# Rv0669c (Neutral ceramidase) in Mycobacterium tuberculosis

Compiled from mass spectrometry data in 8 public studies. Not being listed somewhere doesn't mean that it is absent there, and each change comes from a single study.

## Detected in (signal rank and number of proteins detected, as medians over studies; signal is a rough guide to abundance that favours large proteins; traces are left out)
- cultured cells; rank 930 of 2300 (8 studies, middle half 630 to 1100)

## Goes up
- Mycobacterium tuberculosis H37Ra cells grown in 7H9 medium with OADC | corramycin (0.125x MIC, 5 d) vs DMSO | 1.5x (n=4)

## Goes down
- cell lysate of Mycobacterium tuberculosis clinical isolate S169 cultures | acid stress pH 4.5 vs pH 6.5 | 1.6x (n=3)